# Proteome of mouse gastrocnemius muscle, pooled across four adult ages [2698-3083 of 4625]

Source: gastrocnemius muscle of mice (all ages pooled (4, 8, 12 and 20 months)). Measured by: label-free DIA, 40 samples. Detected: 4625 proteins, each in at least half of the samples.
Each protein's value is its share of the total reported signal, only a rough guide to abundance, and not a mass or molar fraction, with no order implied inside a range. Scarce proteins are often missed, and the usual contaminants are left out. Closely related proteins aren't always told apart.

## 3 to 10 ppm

| Gene name | Protein name |
| --- | --- |
| Abcb1a | ATP-dependent translocase ABCB1 |
| Abcc1 | Multidrug resistance-associated protein 1 |
| Abcc4 | ATP-binding cassette sub-family C member 4 |
| Abi3bp | ABI family member 3-binding protein |
| Abra | Actin-binding Rho-activating protein |
| Abracl | Costars family protein ABRACL |
| Abraxas2 | BRISC complex subunit Abraxas 2 |
| Acaca | Acetyl-CoA carboxylase 1 |
| Acox3 | Peroxisomal acyl-coenzyme A oxidase 3 |
| Acsl4 | Long-chain-fatty-acid--CoA ligase 4 |
| Adck1 | AarF domain-containing protein kinase 1 |
| Adcy9 | Adenylate cyclase type 9 |
| Adgre4 | Adhesion G protein-coupled receptor E4 |
| Adgre5 | Adhesion G protein-coupled receptor E5 |
| Adprs | ADP-ribosylhydrolase ARH3 |
| Aip | AH receptor-interacting protein |
| Akap12 | A-kinase anchor protein 12 |
| Alg11 | GDP-Man:Man(3)GlcNAc(2)-PP-Dol alpha-1,2-mannosyltransferase |
| Alg2 | Alpha-1,3/1,6-mannosyltransferase ALG2 |
| Alg5 | Dolichyl-phosphate beta-glucosyltransferase |
| Alg9 | Alpha-1,2-mannosyltransferase ALG9 |
| Amdhd2 | N-acetylglucosamine-6-phosphate deacetylase |
| Angptl7 | Angiopoietin-related protein 7 |
| Ank2 | Ankyrin-2 |
| Ankhd1 | Ankyrin repeat and KH domain-containing 1 |
| Ap1m1 | AP-1 complex subunit mu-1 |
| Api5 | Apoptosis inhibitor 5 |
| Aplp2 | Amyloid beta precursor like protein 2 |
| Apoc3 | Apolipoprotein C-III |
| Arf6 | ADP-ribosylation factor 6 |
| Arhgap1 | Rho GTPase-activating protein 1 |
| Arhgef6 | Rho guanine nucleotide exchange factor 6 |
| Arl1 | ADP-ribosylation factor-like protein 1 |
| Arl3 | ADP-ribosylation factor-like protein 3 |
| Armcx4 | Armadillo repeat-containing, X-linked 4 |
| Arpc5 | Actin-related protein 2/3 complex subunit 5 |
| Aspa | Aspartoacylase |
| Atl3 | Atlastin-3 |
| Atp13a1 | Endoplasmic reticulum transmembrane helix translocase |
| Atp6ap1 | V-type proton ATPase subunit S1 |
| Atp6v1d | V-type proton ATPase subunit D |
| Atp6v1f | V-type proton ATPase subunit F |
| Atxn2 | Ataxin-2 |
| B3galnt2 | UDP-GalNAc:beta-1,3-N-acetylgalactosaminyltransferase 2 |
| Babam2 | BRISC and BRCA1-A complex member 2 |
| Bak1 | Bcl-2 homologous antagonist/killer |
| Bcas1 | Breast carcinoma-amplified sequence 1 homolog |
| Bche | Cholinesterase |
| Bnip3 | BCL2/adenovirus E1B 19 kDa protein-interacting protein 3 |
| Bola2 | BolA-like protein 2 |
| Brox | BRO1 domain-containing protein BROX |
| Bst2 | Bone marrow stromal antigen 2 |
| Btf3 | Transcription factor BTF3 |
| Bub3 | Mitotic checkpoint protein BUB3 |
| Ca4 | Carbonic anhydrase 4 |
| Cbx1 | Chromobox protein homolog 1 |
| Ccdc124 | Coiled-coil domain-containing protein 124 |
| Cd2ap | CD2-associated protein |
| Cd55 | Complement decay-accelerating factor, GPI-anchored |
| Cdh5 | Cadherin-5 |
| Cdkn1b | Cyclin-dependent kinase inhibitor 1B |
| Cenpe | Centromere-associated protein E |
| Chchd6 | MICOS complex subunit Mic25 |
| Chmp1a | Charged multivesicular body protein 1a |
| Chmp6 | Charged multivesicular body protein 6 |
| Ciapin1 | Anamorsin |
| Cibar2 | CBY1-interacting BAR domain-containing protein 2 |
| Cirbp | Cold-inducible RNA-binding protein |
| Ckap5 | Cytoskeleton-associated protein 5 |
| Clasp2 | CLIP-associating protein 2 |
| Cmc1 | COX assembly mitochondrial protein homolog |
| Coa6 | Cytochrome c oxidase assembly factor 6 homolog |
| Coasy | Bifunctional coenzyme A synthase |
| Col14a1 | Collagen alpha-1(XIV) chain |
| Copz1 | Coatomer subunit zeta-1 |
| Coq4 | Ubiquinone biosynthesis protein COQ4 homolog, mitochondrial |
| Cox7a2l | Cytochrome c oxidase subunit 7A2-like, mitochondrial |
| Cpe | Carboxypeptidase E |
| Cpsf1 | Cleavage and polyadenylation specificity factor subunit 1 |
| Cradd | Death domain-containing protein CRADD |
| Cryzl1 | Quinone oxidoreductase-like protein 1 |
| Csl | Citrate synthase |
| Ctdnep1 | CTD nuclear envelope phosphatase 1 |
| Ctrb1 | Chymotrypsinogen B |
| Cttn | Src substrate cortactin |
| Cuedc1 | CUE domain-containing protein 1 |
| Cyp27a1 | Sterol 26-hydroxylase, mitochondrial |
| Cyp2d22 | Cytochrome P450 |
| Dbp | D site-binding protein |
| Dcakd | Dephospho-CoA kinase domain-containing protein |
| Ddr1 | Epithelial discoidin domain-containing receptor 1 |
| Ddx17 | Probable ATP-dependent RNA helicase DDX17 |
| Dek | Protein DEK |
| Dennd4c | DENN domain-containing protein 4C |
| Dhps | Deoxyhypusine synthase |
| Diablo | Diablo IAP-binding mitochondrial protein |
| Dnajb2 | DnaJ homolog subfamily B member 2 |
| Dnajc7 | DnaJ homolog subfamily C member 7 |
| Dnase1l1 | Deoxyribonuclease-1-like 1 |
| Drg2 | Developmentally-regulated GTP-binding protein 2 |
| Dst | Dystonin |
| Dtd1 | D-aminoacyl-tRNA deacylase 1 |
| Dyrk1a/Dyrk1b | Dual specificity tyrosine-phosphorylation-regulated kinase 1A |
| Echdc2 | Enoyl-CoA hydratase domain-containing protein 2, mitochondrial |
| Ecm1 | Extracellular matrix protein 1 |
| Eif2b2 | Translation initiation factor eIF2B subunit beta |
| Eif2b4 | Translation initiation factor eIF2B subunit delta |
| Entpd5 | Ectonucleoside triphosphate diphosphohydrolase 5 |
| Epha5 | Ephrin type-A receptor 5 |
| Eps15 | Epidermal growth factor receptor substrate 15 |
| Eps8 | Epidermal growth factor receptor kinase substrate 8 |
| Epx | Eosinophil peroxidase |
| Ermp1 | Endoplasmic reticulum metallopeptidase 1 |
| Ewsr1 | RNA-binding protein EWS |
| FAM120A | Constitutive coactivator of PPAR-gamma-like protein 1 |
| Fam98b | Protein FAM98B |
| Fbxo6 | F-box only protein 6 |
| Fdx1 | Adrenodoxin, mitochondrial |
| Fem1aa | Protein fem-1 homolog A-A |
| Fkbp5 | Peptidyl-prolyl cis-trans isomerase FKBP5 |
| Fkbp8 | Peptidyl-prolyl cis-trans isomerase FKBP8 |
| Fra10ac1 | Protein FRA10AC1 homolog |
| Fut4 | Alpha-(1,3)-fucosyltransferase 4 |
| Fut8 | Alpha-(1,6)-fucosyltransferase |
| Gabarapl2 | Gamma-aminobutyric acid receptor-associated protein-like 2 |
| Gadd45gip1 | Large ribosomal subunit protein mL64 |
| Galt | Galactose-1-phosphate uridylyltransferase |
| Gatc | Glutamyl-tRNA(Gln) amidotransferase subunit C, mitochondrial |
| Gba1 | Lysosomal acid glucosylceramidase |
| Gclc | Glutamate--cysteine ligase catalytic subunit |
| Gdpd1 | Lysophospholipase D GDPD1 |
| Ggact | Gamma-glutamylaminecyclotransferase |
| Ggps1 | Geranylgeranyl pyrophosphate synthase |
| Glrx2 | Glutaredoxin-2, mitochondrial |
| Gnai3 | Guanine nucleotide-binding protein G(i) subunit alpha-3 |
| Gng5 | Guanine nucleotide-binding protein G(I)/G(S)/G(O) subunit gamma-5 |
| Gnmt | Glycine N-methyltransferase |
| Gnpda2 | Glucosamine-6-phosphate deaminase 2 |
| Gns | N-acetylglucosamine-6-sulfatase |
| Golgb1 | Golgi autoantigen, golgin subfamily b, macrogolgin 1 |
| Golm1 | Golgi membrane protein 1 |
| Gosr2 | Golgi SNAP receptor complex member 2 |
| Gpam | Glycerol-3-phosphate acyltransferase 1, mitochondrial |
| Gpat3 | Glycerol-3-phosphate acyltransferase 3 |
| Gpld1 | Phosphatidylinositol-glycan-specific phospholipase D |
| Grcc10 | Protein C10 |
| Grsf1 | G-rich sequence factor 1 |
| Gstt1 | Glutathione S-transferase theta-1 |
| Gtf2i | General transcription factor II-I |
| Guk1 | Guanylate kinase |
| H2-K1 | H-2 class I histocompatibility antigen, K-B alpha chain |
| H2-Q10 | H-2 class I histocompatibility antigen, Q10 alpha chain |
| Hbs1l | HBS1-like protein |
| Hectd3 | E3 ubiquitin-protein ligase HECTD3 |
| Herc4 | Probable E3 ubiquitin-protein ligase HERC4 |
| Hexb | Beta-hexosaminidase subunit beta |
| Hpcal1 | Hippocalcin-like protein 1 |
| Hprt1 | Hypoxanthine-guanine phosphoribosyltransferase |
| Hspa12a | Heat shock 70 kDa protein 12A |
| Hspa2 | Heat shock-related 70 kDa protein 2 |
| Idi1 | Isopentenyl-diphosphate Delta-isomerase 1 |
| Igfbp5 | Insulin-like growth factor-binding protein 5 |
| Igfn1 | Immunoglobulin-like and fibronectin type III domain-containing protein 1 |
| Ighv6-3 | Immunoglobulin heavy variable 6-3 |
| Igkv14-111 | Immunoglobulin kappa variable 14-111 |
| Igkv4-61 | Immunoglobulin kappa chain variable 4-61 |
| Igkv4-70 | Immunoglobulin kappa chain variable 4-70 |
| Igkv6-15 | Immunoglobulin kappa variable 6-15 |
| Igkv6-32 | Immunoglobulin kappa variable 6-32 |
| Igkv9-120 | Immunoglobulin kappa chain variable 9-120 |
| Igkv9-124 | Immunoglobulin kappa chain variable 9-124 |
| Igtp | Immunity-related GTPase family M protein 3 |
| Inppl1 | Phosphatidylinositol 3,4,5-trisphosphate 5-phosphatase 2 |
| Ist1 | IST1 homolog |
| Isyna1 | Inositol-3-phosphate synthase 1 |
| Jpt1 | Jupiter microtubule associated homolog 1 |
| Kcnma1 | Calcium-activated potassium channel subunit alpha-1 |
| Khdrbs1 | KH domain-containing, RNA-binding, signal transduction-associated protein 1 |
| Klc2 | Kinesin light chain 2 |
| Klhl22 | Kelch-like protein 22 |
| Klk1 | Kallikrein-1 |
| Lars2 | Probable leucine--tRNA ligase, mitochondrial |
| Lgals3 | Galectin-3 |
| Lgmn | Legumain |
| Lmod2 | Leiomodin-2 |
| Lpgat1 | Acyl-CoA:lysophosphatidylglycerol acyltransferase 1 |
| Lpin1 | Phosphatidate phosphatase LPIN1 |
| Lpl | Lipoprotein lipase |
| Lrrn4cl | LRRN4 C-terminal-like protein |
| Ltf | Lactotransferrin |
| Lyve1 | Lymphatic vessel endothelial hyaluronic acid receptor 1 |
| M6pr | Cation-dependent mannose-6-phosphate receptor |
| Mcat | Malonyl-CoA-acyl carrier protein transacylase, mitochondrial |
| Mcrip2 | MAPK regulated corepressor interacting protein 2 |
| Mep1a | Meprin A subunit alpha |
| Metap1d | Methionine aminopeptidase 1D, mitochondrial |
| Mia3 | Transport and Golgi organization protein 1 homolog |
| Mknk1 | MAP kinase-interacting serine/threonine-protein kinase 1 |
| Mme | Neprilysin |
| Mpdu1 | Mannose-P-dolichol utilization defect 1 protein |
| Mpp1 | 55 kDa erythrocyte membrane protein |
| Mrpl1 | Large ribosomal subunit protein uL1m |
| Mrpl10 | Large ribosomal subunit protein uL10m |
| Mrpl13 | Large ribosomal subunit protein uL13m |
| Mrpl15 | Large ribosomal subunit protein uL15m |
| Mrpl16 | Large ribosomal subunit protein uL16m |
| Mrpl4 | Large ribosomal subunit protein uL4m |
| Mrpl43 | Large ribosomal subunit protein mL43 |
| Mrpl44 | Large ribosomal subunit protein mL44 |
| Mrps14 | Small ribosomal subunit protein uS14m |
| Mrps15 | Small ribosomal subunit protein uS15m |
| Mrps26 | Small ribosomal subunit protein mS26 |
| Mrps35 | Small ribosomal subunit protein mS35 |
| Mterf2 | Transcription termination factor 2, mitochondrial |
| Mtfr1l | Mitochondrial fission regulator 1-like |
| Mup2 | Major urinary protein 2 |
| Myg1 | MYG1 exonuclease |
| Naa10 | N-alpha-acetyltransferase 10 |
| Naaa | N-acylethanolamine-hydrolyzing acid amidase |
| Nadk2 | NAD kinase 2, mitochondrial |
| Ndufaf6 | NADH dehydrogenase (ubiquinone) complex I, assembly factor 6 |
| Ndufaf7 | Protein arginine methyltransferase NDUFAF7, mitochondrial |
| Nek6 | Serine/threonine-protein kinase Nek6 |
| Neurl2 | Neuralized-like protein 2 |
| Nfia | Nuclear factor 1 A-type |
| Nfix | Nuclear factor 1 X-type |
| Nherf2 | Na(+)/H(+) exchange regulatory cofactor NHE-RF2 |
| Nhlrc2 | NHL repeat-containing protein 2 |
| Nhp2 | H/ACA ribonucleoprotein complex subunit 2 |
| Nme3 | Nucleoside diphosphate kinase 3 |
| Nolc1 | Nucleolar and coiled-body phosphoprotein 1 |
| Npl | N-acetylneuraminate lyase |
| Nrdc | Nardilysin |
| Nrxn2 | Neurexin-2 |
| Ntmt1 | N-terminal Xaa-Pro-Lys N-methyltransferase 1 |
| Nub1 | NEDD8 ultimate buster 1 |
| Nudcd1 | NudC domain-containing protein 1 |
| Nudt16l1 | Tudor-interacting repair regulator protein |
| Nudt19 | Acyl-coenzyme A diphosphatase NUDT19 |
| Nudt21 | Cleavage and polyadenylation specificity factor subunit 5 |
| Nup58 | Nucleoporin p58/p45 |
| Nup62 | Nuclear pore glycoprotein p62 |
| Obsl1 | Obscurin-like protein 1 |
| Otud4 | OTU domain-containing protein 4 |
| Pabpn1 | Polyadenylate-binding protein 2 |
| Paox | Peroxisomal N(1)-acetyl-spermine/spermidine oxidase |
| Papss1 | Bifunctional 3'-phosphoadenosine 5'-phosphosulfate synthase 1 |
| Parva | Alpha-parvin |
| Parvb | Beta-parvin |
| Pcbd2 | Pterin-4-alpha-carbinolamine dehydratase 2 |
| Pcp4l1 | Purkinje cell protein 4-like protein 1 |
| Pdcd10 | Programmed cell death protein 10 |
| Pdxp | Chronophin |
| Pex19 | Peroxisomal biogenesis factor 19 |
| Pfkl | ATP-dependent 6-phosphofructokinase, liver type |
| Pgam5 | Serine/threonine-protein phosphatase PGAM5, mitochondrial |
| Phf5a | PHD finger-like domain-containing protein 5A |
| Pir | Pirin |
| Plbd1 | Phospholipase B-like 1 |
| Pofut1 | GDP-fucose protein O-fucosyltransferase 1 |
| Poldip2 | Polymerase delta-interacting protein 2 |
| Pon2 | Serum paraoxonase/arylesterase 2 |
| Ppat | Amidophosphoribosyltransferase |
| Ppm1f | Protein phosphatase 1F |
| Ppp6r2 | Serine/threonine-protein phosphatase 6 regulatory subunit 2 |
| Ppt1 | Palmitoyl-protein thioesterase 1 |
| Prkaa1 | 5'-AMP-activated protein kinase catalytic subunit alpha-1 |
| Procr | Endothelial protein C receptor |
| Prps2 | Ribose-phosphate pyrophosphokinase 2 |
| Psip1 | PC4 and SFRS1-interacting protein |
| Psmb8 | Proteasome subunit beta type-8 |
| Ptbp1 | Polypyrimidine tract-binding protein 1 |
| Ptbp2 | Polypyrimidine tract-binding protein 2 |
| Ptpn1 | Tyrosine-protein phosphatase non-receptor type 1 |
| Pycr3 | Pyrroline-5-carboxylate reductase 3 |
| Pyurf | Protein preY, mitochondrial |
| Qsox1 | Sulfhydryl oxidase 1 |
| Rab11fip5 | Rab11 family-interacting protein 5 |
| Rabggtb | Geranylgeranyl transferase type-2 subunit beta |
| Raver1 | Ribonucleoprotein PTB-binding 1 |
| Rbfox2/Rbfox1 | RNA binding protein fox-1 homolog 2 |
| Rbm8a | RNA-binding protein 8A |
| Rbp1 | Retinol-binding protein 1 |
| Rbp2 | Retinol-binding protein 2 |
| Rcn3 | Reticulocalbin-3 |
| Retsat | All-trans-retinol 13,14-reductase |
| Rgs3 | Regulator of G-protein signaling 3 |
| Rheb | GTP-binding protein Rheb |
| Rilpl1 | RILP-like protein 1 |
| Rnmt | mRNA cap guanine-N(7) methyltransferase |
| Rnps1 | RNA-binding protein with serine-rich domain 1 |
| Rps6kb2 | Ribosomal protein S6 kinase beta-2 |
| Rufy1 | RUN and FYVE domain-containing protein 1 |
| Rwdd1 | RWD domain-containing protein 1 |
| Sae1 | SUMO-activating enzyme subunit 1 |
| Safb | Scaffold attachment factor B1 |
| Sart1 | U4/U6.U5 tri-snRNP-associated protein 1 |
| Scfd1 | Sec1 family domain-containing protein 1 |
| Sco1 | Protein SCO1 homolog, mitochondrial |
| Sec23ip | SEC23-interacting protein |
| Sec63 | Translocation protein SEC63 homolog |
| Selenoo | Protein adenylyltransferase SelO, mitochondrial |
| Selenop | Selenoprotein P |
| Septin9 | Septin-9 |
| Serhl | Serine hydrolase-like protein |
| Sil1 | Nucleotide exchange factor SIL1 |
| Skic2 | Superkiller complex protein 2 |
| Slc25a42 | Mitochondrial coenzyme A transporter SLC25A42 |
| Slitrk5 | SLIT and NTRK-like protein 5 |
| Smad2 | Mothers against decapentaplegic homolog 2 |
| Smc1a | Structural maintenance of chromosomes protein 1A |
| Smoc2 | SPARC-related modular calcium-binding protein 2 |
| Smox | Spermine oxidase |
| Smpdl3a | Cyclic GMP-AMP phosphodiesterase SMPDL3A |
| Smyd5 | Protein-lysine N-trimethyltransferase SMYD5 |
| Snrnp40 | U5 small nuclear ribonucleoprotein 40 kDa protein |
| Snx1 | Sorting nexin-1 |
| Spag7 | Sperm-associated antigen 7 |
| Sparcl1 | SPARC-like protein 1 |
| Srp68 | Signal recognition particle subunit SRP68 |
| Srp72 | Signal recognition particle subunit SRP72 |
| Srrt | Serrate RNA effector molecule homolog |
| Stard10 | START domain-containing protein 10 |
| Stat3 | Signal transducer and activator of transcription 3 |
| Stk24 | Serine/threonine-protein kinase 24 |
| Sts | Steryl-sulfatase |
| Stx4 | Syntaxin-4 |
| Stx8 | Syntaxin-8 |
| Sult1a1 | Sulfotransferase 1A1 |
| Susd2 | Sushi domain-containing protein 2 |
| Syap1 | Synapse-associated protein 1 |
| Syn1 | Synapsin-1 |
| Szrd1 | SUZ RNA-binding domain-containing |
| Tbc1d4 | TBC1 domain family member 4 |
| Tbcel | Tubulin-specific chaperone cofactor E-like protein |
| Tbrg4 | FAST kinase domain-containing protein 4 |
| Tcea1 | Transcription elongation factor A protein 1 |
| Tex264 | Testis-expressed protein 264 homolog |
| Tfrc | Transferrin receptor protein 1 |
| Tgfb1i1 | Transforming growth factor beta-1-induced transcript 1 protein |
| Thap4 | Peroxynitrite isomerase THAP4 |
| Thbs1 | Thrombospondin-1 |
| Thrap3 | Thyroid hormone receptor-associated protein 3 |
| Tial1 | Nucleolysin TIAR |
| Timm17b | Mitochondrial import inner membrane translocase subunit Tim17-B |
| Timmdc1 | Complex I assembly factor TIMMDC1, mitochondrial |
| Tjp1 | Tight junction protein 1 |
| Tkfc | Triokinase/FMN cyclase |
| Tlcd4 | TLC domain-containing protein 4 |
| Tmcc1 | Transmembrane and coiled-coil domains protein 1 |
| Tmem106b | Transmembrane protein 106B |
| Tmem160 | Transmembrane protein 160 |
| Tmem70 | Transmembrane protein 70, mitochondrial |
| Tnpo1 | Transportin-1 |
| Tpd52 | Tumor protein D52 |
| Tpr | Nucleoprotein TPR |
| Trappc10 | Trafficking protein particle complex subunit 10 |
| Trim16 | Tripartite motif-containing protein 16 |
| Trim63 | E3 ubiquitin-protein ligase TRIM63 |
| Trip12 | E3 ubiquitin-protein ligase TRIP12 |
| Tsc22d1 | TSC22 domain family protein 1 |
| Tubb2a | Tubulin beta-2A chain |
| Twf1 | Twinfilin-1 |
| Txn2 | Thioredoxin, mitochondrial |
| Uap1 | UDP-N-acetylhexosamine pyrophosphorylase |
| Uba2 | SUMO-activating enzyme subunit 2 |
| Ube4a | Ubiquitin conjugation factor E4 A |
| Ubl4a | Ubiquitin-like protein 4A |
| Ubqln2 | Ubiquilin-2 |
| Ubr1 | E3 ubiquitin-protein ligase UBR1 |
| Ubr3 | E3 ubiquitin-protein ligase UBR3 |
| Ubxn4 | UBX domain-containing protein 4 |
| Ugt1a1 | UDP-glucuronosyltransferase 1A1 |
| Ugt1a7 | UDP-glucuronosyltransferase 1A7 |
| Uroc1 | Urocanate hydratase |
| Uros | Uroporphyrinogen-III synthase |
| Usp10 | Ubiquitin carboxyl-terminal hydrolase 10 |
| Usp24 | Ubiquitin carboxyl-terminal hydrolase 24 |
| Vasp | Vasodilator-stimulated phosphoprotein |
| Vps13c | Intermembrane lipid transfer protein VPS13C |
| Vps4b | Vacuolar protein sorting-associated protein 4B |
| Washc4 | WASH complex subunit 4 |
| Wipi1 | WD repeat domain phosphoinositide-interacting protein 1 |
| Wwp1 | NEDD4-like E3 ubiquitin-protein ligase WWP1 |
| Zc3h15 | Zinc finger CCCH domain-containing protein 15 |
| Zng1 | Zinc-regulated GTPase metalloprotein activator 1 |